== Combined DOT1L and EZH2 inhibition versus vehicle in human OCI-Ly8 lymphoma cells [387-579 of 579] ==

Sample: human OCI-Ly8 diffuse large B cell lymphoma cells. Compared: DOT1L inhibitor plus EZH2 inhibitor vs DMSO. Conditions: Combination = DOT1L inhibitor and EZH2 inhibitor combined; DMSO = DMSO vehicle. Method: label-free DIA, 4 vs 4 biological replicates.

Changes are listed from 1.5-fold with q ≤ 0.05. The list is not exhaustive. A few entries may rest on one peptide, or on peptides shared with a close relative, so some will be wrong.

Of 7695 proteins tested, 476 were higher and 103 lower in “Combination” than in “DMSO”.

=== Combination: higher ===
Transcription factor 19 (TCF19) [Q9Y242]: 1.7-fold; Protein Niban 1 (NIBAN1) [Q9BZQ8]: 1.7-fold; Protein IMPACT (IMPACT) [Q9P2X3]: 1.7-fold; Ceramide glucosyltransferase (UGCG) [Q16739]: 1.7-fold; Lactosylceramide alpha-2,3-sialyltransferase (ST3GAL5) [Q9UNP4]: 1.7-fold; Semaphorin-4D (SEMA4D) [Q92854]: 1.7-fold; RUS family member 1 (RUSF1) [Q96GQ5]: 1.7-fold; Transmembrane protein 59 (TMEM59) [Q9BXS4]: 1.7-fold; Low affinity immunoglobulin gamma Fc region receptor II-a (FCGR2A) [P12318]: 1.7-fold; Transmembrane protein 185B (TMEM185B) [Q9H7F4]: 1.7-fold; Trans-Golgi network integral membrane protein 2 (TGOLN2) [O43493]: 1.7-fold; Enhancer of filamentation 1 (NEDD9) [Q14511]: 1.7-fold; Triokinase/FMN cyclase (TKFC) [Q3LXA3]: 1.7-fold; Atypical kinase COQ8B, mitochondrial (COQ8B) [Q96D53]: 1.7-fold; Adhesion G protein-coupled receptor E5 (ADGRE5) [P48960]: 1.7-fold; Aldehyde dehydrogenase family 3 member A2 (ALDH3A2) [P51648]: 1.7-fold; SAYSvFN domain-containing protein 1 (SAYSD1) [Q9NPB0]: 1.7-fold; Syntaxin-binding protein 1 (STXBP1) [P61764]: 1.7-fold; Probable aminopeptidase NPEPL1 (NPEPL1) [Q8NDH3]: 1.7-fold.
Lysosomal cobalamin transporter ABCD4 (ABCD4) [O14678]: 1.7-fold; Rap guanine nucleotide exchange factor 2 (RAPGEF2) [Q9Y4G8]: 1.7-fold; Nuclear factor of activated T-cells, cytoplasmic 4 (NFATC4) [Q14934]: 1.7-fold; Sulfotransferase 1A1 (SULT1A1) [P50225]: 1.7-fold; Transcriptional regulator Kaiso (ZBTB33) [Q86T24]: 1.7-fold; Peroxisomal trans-2-enoyl-CoA reductase (PECR) [Q9BY49]: 1.7-fold; Tetraspanin-33 (TSPAN33) [Q86UF1]: 1.7-fold; PAN2-PAN3 deadenylation complex catalytic subunit PAN2 (PAN2) [Q504Q3]: 1.7-fold; Integrin beta-2 (ITGB2) [P05107]: 1.7-fold; Cyclin-dependent kinase 10 (CDK10) [Q15131]: 1.7-fold; Pyrroline-5-carboxylate reductase 1, mitochondrial (PYCR1) [P32322]: 1.7-fold; Coiled-coil domain-containing protein 71L (CCDC71L) [Q8N9Z2]: 1.7-fold; Phospholipid scramblase 3 (PLSCR3) [Q9NRY6]: 1.7-fold; Receptor-type tyrosine-protein phosphatase epsilon (PTPRE) [P23469]: 1.7-fold; Zinc transporter ZIP11 (SLC39A11) [Q8N1S5]: 1.7-fold; Gamma-parvin (PARVG) [Q9HBI0]: 1.7-fold; Phosphoenolpyruvate carboxykinase [GTP], mitochondrial (PCK2) [Q16822]: 1.7-fold; Dystrophia myotonica WD repeat-containing protein (DMWD) [Q09019]: 1.7-fold; Beta-2-microglobulin (B2M) [P61769]: 1.7-fold.
Toll-like receptor 2 (TLR2) [O60603]: 1.7-fold; HLA class II histocompatibility antigen, DP alpha 1 chain (HLA-DPA1) [P20036]: 1.7-fold; Interferon-induced helicase C domain-containing protein 1 (IFIH1) [Q9BYX4]: 1.7-fold; Cytokine receptor common subunit gamma (IL2RG) [P31785]: 1.7-fold; Reticulocalbin-1 (RCN1) [Q15293]: 1.7-fold; Endosome/lysosome-associated apoptosis and autophagy regulator 1 (ELAPOR1) [Q6UXG2]: 1.7-fold; Transmembrane protein 106B (TMEM106B) [Q9NUM4]: 1.7-fold; Pro-cathepsin H (CTSH) [P09668]: 1.7-fold; Protein Niban 3 (NIBAN3) [Q86XR2]: 1.7-fold; F-box only protein 6 (FBXO6) [Q9NRD1]: 1.7-fold; Phospholipid-transporting ATPase ABCA1 (ABCA1) [O95477]: 1.7-fold; N-acyl-aromatic-L-amino acid amidohydrolase (carboxylate-forming) (ACY3) [Q96HD9]: 1.7-fold; (3R)-3-hydroxyacyl-CoA dehydrogenase (HSD17B8) [Q92506]: 1.7-fold; Neurogenic locus notch homolog protein 1 (NOTCH1) [P46531]: 1.7-fold; Zinc finger protein with KRAB and SCAN domains 1 (ZKSCAN1) [P17029]: 1.7-fold; Next to BRCA1 gene 1 protein (NBR1) [Q14596]: 1.7-fold; Tripeptidyl-peptidase 1 (TPP1) [O14773]: 1.7-fold; Hydroxymethylglutaryl-CoA lyase, mitochondrial (HMGCL) [P35914]: 1.7-fold; FGGY carbohydrate kinase domain-containing protein (FGGY) [Q96C11]: 1.7-fold.
Adenine DNA glycosylase (MUTYH) [Q9UIF7]: 1.7-fold; Interferon-induced protein with tetratricopeptide repeats 5 (IFIT5) [Q13325]: 1.7-fold; Serine racemase (SRR) [Q9GZT4]: 1.7-fold; HLA class I histocompatibility antigen, B alpha chain (HLA-B) [P01889]: 1.7-fold; NEDD4 family-interacting protein 1 (NDFIP1) [Q9BT67]: 1.7-fold; Lymphocyte antigen 75 (LY75) [O60449]: 1.7-fold; Dual specificity mitogen-activated protein kinase kinase 5 (MAP2K5) [Q13163]: 1.7-fold; RCC1 and BTB domain-containing protein 2 (RCBTB2) [O95199]: 1.7-fold; Interleukin-27 receptor subunit alpha (IL27RA) [Q6UWB1]: 1.7-fold; Bone marrow stromal antigen 2 (BST2) [Q10589]: 1.6-fold; Progranulin (GRN) [P28799]: 1.6-fold; Repressor of RNA polymerase III transcription MAF1 homolog (MAF1) [Q9H063]: 1.6-fold; Low-density lipoprotein receptor-related protein 5 (LRP5) [O75197]: 1.6-fold; Protein FAM234B (FAM234B) [A2RU67]: 1.6-fold; Interferon gamma receptor 1 (IFNGR1) [P15260]: 1.6-fold; B-cell antigen receptor complex-associated protein beta chain (CD79B) [P40259]: 1.6-fold; Codanin-1 (CDAN1) [Q8IWY9]: 1.6-fold; Zinc finger protein 22 (ZNF22) [P17026]: 1.6-fold; 55 kDa erythrocyte membrane protein (MPP1) [Q00013]: 1.6-fold.
Single Ig IL-1-related receptor (SIGIRR) [Q6IA17]: 1.6-fold; 1-acyl-sn-glycerol-3-phosphate acyltransferase beta (AGPAT2) [O15120]: 1.6-fold; KN motif and ankyrin repeat domain-containing protein 2 (KANK2) [Q63ZY3]: 1.6-fold; B-cell antigen receptor complex-associated protein alpha chain (CD79A) [P11912]: 1.6-fold; LIM domain only protein 7 (LMO7) [Q8WWI1]: 1.6-fold; Calmegin (CLGN) [O14967]: 1.6-fold; Phospholipid-transporting ATPase IA (ATP8A1) [Q9Y2Q0]: 1.6-fold; Alanine aminotransferase 2 (GPT2) [Q8TD30]: 1.6-fold; Protein C-mannosyl-transferase DPY19L3 (DPY19L3) [Q6ZPD9]: 1.6-fold; Actin maturation protease (ACTMAP) [Q5BKX5]: 1.6-fold; S phase cyclin A-associated protein in the endoplasmic reticulum (SCAPER) [Q9BY12]: 1.6-fold; DNA-directed DNA/RNA polymerase mu (POLM) [Q9NP87]: 1.6-fold; Transmembrane protein PVRIG (PVRIG) [Q6DKI7]: 1.6-fold; Transmembrane protein 35B (TMEM35B) [Q8NCS4]: 1.6-fold; G protein-regulated inducer of neurite outgrowth 1 (GPRIN1) [Q7Z2K8]: 1.6-fold; RING finger protein 141 (RNF141) [Q8WVD5]: 1.6-fold; Ubiquitin-like protein ISG15 (ISG15) [P05161]: 1.6-fold; Flt3-interacting zinc finger protein 1 (FIZ1) [Q96SL8]: 1.6-fold; Beta-centractin (ACTR1B) [P42025]: 1.6-fold.
Germinal center-associated signaling and motility protein (GCSAM) [Q8N6F7]: 1.6-fold; Interferon-induced 35 kDa protein (IFI35) [P80217]: 1.6-fold; Potassium voltage-gated channel subfamily KQT member 5 (KCNQ5) [Q9NR82]: 1.6-fold; NEDD8 ultimate buster 1 (NUB1) [Q9Y5A7]: 1.6-fold; Cytochrome b-245 chaperone 1 (CYBC1) [Q9BQA9]: 1.6-fold; Plexin-A1 (PLXNA1) [Q9UIW2]: 1.6-fold; Phosphatidylcholine transfer protein (PCTP) [Q9UKL6]: 1.6-fold; Cystathionine gamma-lyase (CTH) [P32929]: 1.6-fold; Vesicle-associated membrane protein 4 (VAMP4) [O75379]: 1.6-fold; Unconventional myosin-XVIIIa (MYO18A) [Q92614]: 1.6-fold; Serine/threonine-protein kinase 3 (STK3) [Q13188]: 1.6-fold; Golgi-resident adenosine 3',5'-bisphosphate 3'-phosphatase (BPNT2) [Q9NX62]: 1.6-fold; Zinc finger CCHC domain-containing protein 3 (ZCCHC3) [Q9NUD5]: 1.6-fold; Guanine nucleotide-binding protein subunit alpha-11 (GNA11) [P29992]: 1.6-fold; Mitochondrial 10-formyltetrahydrofolate dehydrogenase (ALDH1L2) [Q3SY69]: 1.6-fold; Medium-chain acyl-CoA ligase ACSF2, mitochondrial (ACSF2) [Q96CM8]: 1.6-fold; Ras GTPase-activating protein 1 (RASA1) [P20936]: 1.6-fold; Immunoglobulin heavy constant delta (IGHD) [P01880]: 1.6-fold; T-complex protein 11-like protein 1 (TCP11L1) [Q9NUJ3]: 1.6-fold.
Thioredoxin domain-containing protein 16 (TXNDC16) [Q9P2K2]: 1.6-fold; Interferon-induced, double-stranded RNA-activated protein kinase (EIF2AK2) [P19525]: 1.6-fold; Neutral amino acid transporter A (SLC1A4) [P43007]: 1.6-fold; B-cell differentiation antigen CD72 (CD72) [P21854]: 1.6-fold; CGG triplet repeat-binding protein 1 (CGGBP1) [Q9UFW8]: 1.6-fold; Beta-1-syntrophin (SNTB1) [Q13884]: 1.6-fold; Serine/threonine-protein kinase ULK3 (ULK3) [Q6PHR2]: 1.6-fold; F-BAR and double SH3 domains protein 2 (FCHSD2) [O94868]: 1.6-fold; Apoptosis regulator Bcl-2 (BCL2) [P10415]: 1.6-fold; CDK5 regulatory subunit-associated protein 3 (CDK5RAP3) [Q96JB5]: 1.6-fold; Bis(5'-adenosyl)-triphosphatase (FHIT) [P49789]: 1.6-fold; TRPM8 channel-associated factor 1 (TCAF1) [Q9Y4C2]: 1.6-fold; Mechanosensitive cation channel TMEM63A (TMEM63A) [O94886]: 1.6-fold; Schlafen family member 13 (SLFN13) [Q68D06]: 1.6-fold; Unconventional myosin-Ie (MYO1E) [Q12965]: 1.6-fold; Phosphopantothenate--cysteine ligase (PPCS) [Q9HAB8]: 1.6-fold; Adenosine 5'-monophosphoramidase HINT2 (HINT2) [Q9BX68]: 1.6-fold; Apolipoprotein D (APOD) [P05090]: 1.6-fold; Gelsolin (GSN) [P06396]: 1.6-fold.
GTPase IMAP family member 4 (GIMAP4) [Q9NUV9]: 1.6-fold; Transmembrane protein 115 (TMEM115) [Q12893]: 1.6-fold; Nucleobindin-2 (NUCB2) [P80303]: 1.6-fold; Beta-1,4-galactosyltransferase 4 (B4GALT4) [O60513]: 1.6-fold; Protein FAM3A (FAM3A) [P98173]: 1.6-fold; E3 ubiquitin-protein ligase MGRN1 (MGRN1) [O60291]: 1.6-fold; Protein YIPF3 (YIPF3) [Q9GZM5]: 1.6-fold; Sideroflexin-5 (SFXN5) [Q8TD22]: 1.5-fold; Mesoderm induction early response protein 3 (MIER3) [Q7Z3K6]: 1.5-fold; Tetraspanin-4 (TSPAN4) [O14817]: 1.5-fold; Presenilin-1 (PSEN1) [P49768]: 1.5-fold; Nuclear receptor subfamily 2 group C member 2 (NR2C2) [P49116]: 1.5-fold; Ceramide kinase (CERK) [Q8TCT0]: 1.5-fold; N(4)-(beta-N-acetylglucosaminyl)-L-asparaginase (AGA) [P20933]: 1.5-fold; GTPase IMAP family member 1 (GIMAP1) [Q8WWP7]: 1.5-fold; Neprilysin (MME) [P08473]: 1.5-fold; Serine/threonine-protein kinase D3 (PRKD3) [O94806]: 1.5-fold; Tumor necrosis factor receptor superfamily member 6 (FAS) [P25445]: 1.5-fold; Signal transducer and activator of transcription 5A (STAT5A) [P42229]: 1.5-fold.
VPS35 endosomal protein-sorting factor-like (VPS35L) [Q7Z3J2]: 1.5-fold; Protein tyrosine phosphatase receptor type C-associated protein (PTPRCAP) [Q14761]: 1.5-fold; 5'-3' exonuclease PLD3 (PLD3) [Q8IV08]: 1.5-fold; Cytoskeleton-associated protein 4 (CKAP4) [Q07065]: 1.5-fold; Attractin (ATRN) [O75882]: 1.5-fold; Isochorismatase domain-containing protein 2 (ISOC2) [Q96AB3]: 1.5-fold; Golgi integral membrane protein 4 (GOLIM4) [O00461]: 1.5-fold; Histone H1.3 (H1-3) [P16402]: 1.5-fold; Flotillin-1 (FLOT1) [O75955]: 1.5-fold; 3-oxoacyl-[acyl-carrier-protein] reductase (CBR4) [Q8N4T8]: 1.5-fold; RanBP-type and C3HC4-type zinc finger-containing protein 1 (RBCK1) [Q9BYM8]: 1.5-fold; DNA-directed RNA polymerase III subunit RPC7-like (POLR3GL) [Q9BT43]: 1.5-fold; HLA class II histocompatibility antigen, DP beta 1 chain (HLA-DPB1) [P04440]: 1.5-fold; Tropomyosin beta chain (TPM2) [P07951]: 1.5-fold; Bifunctional peptidase and arginyl-hydroxylase JMJD5 (KDM8) [Q8N371]: 1.5-fold; Tax1-binding protein 1 (TAX1BP1) [Q86VP1]: 1.5-fold; Sideroflexin-3 (SFXN3) [Q9BWM7]: 1.5-fold; Protein lin-37 homolog (LIN37) [Q96GY3]: 1.5-fold; Galactokinase (GALK1) [P51570]: 1.5-fold.
Fc receptor-like A (FCRLA) [Q7L513]: 1.5-fold; CREB-regulated transcription coactivator 1 (CRTC1) [Q6UUV9]: 1.5-fold; Patatin-like phospholipase domain-containing protein 4 (PNPLA4) [P41247]: 1.5-fold; Phytanoyl-CoA dioxygenase domain-containing protein 1 (PHYHD1) [Q5SRE7]: 1.5-fold; L-xylulose reductase (DCXR) [Q7Z4W1]: 1.5-fold; Serine incorporator 5 (SERINC5) [Q86VE9]: 1.5-fold; CREB-regulated transcription coactivator 3 (CRTC3) [Q6UUV7]: 1.5-fold; STE20-related kinase adapter protein alpha (STRADA) [Q7RTN6]: 1.5-fold; TBC1 domain family member 5 (TBC1D5) [Q92609]: 1.5-fold; Magnesium-dependent phosphatase 1 (MDP1) [Q86V88]: 1.5-fold; Uncharacterized protein FAM241A (FAM241A) [Q8N8J7]: 1.5-fold; Transcription regulator protein BACH2 (BACH2) [Q9BYV9]: 1.5-fold; Sphingosine 1-phosphate receptor 4 (S1PR4) [O95977]: 1.5-fold; GTPase IMAP family member 2 (GIMAP2) [Q9UG22]: 1.5-fold; Cathepsin B (CTSB) [P07858]: 1.5-fold; Zinc finger protein 362 (ZNF362) [Q5T0B9]: 1.5-fold; Transmembrane protein 127 (TMEM127) [O75204]: 1.5-fold; DENN domain-containing protein 3 (DENND3) [A2RUS2]: 1.5-fold; Single-stranded DNA-binding protein 3 (SSBP3) [Q9BWW4]: 1.5-fold.
Tyrosine-protein kinase Fer (FER) [P16591]: 1.5-fold; SH2 domain-containing protein 4A (SH2D4A) [Q9H788]: 1.5-fold; Volume-regulated anion channel subunit LRRC8A (LRRC8A) [Q8IWT6]: 1.5-fold.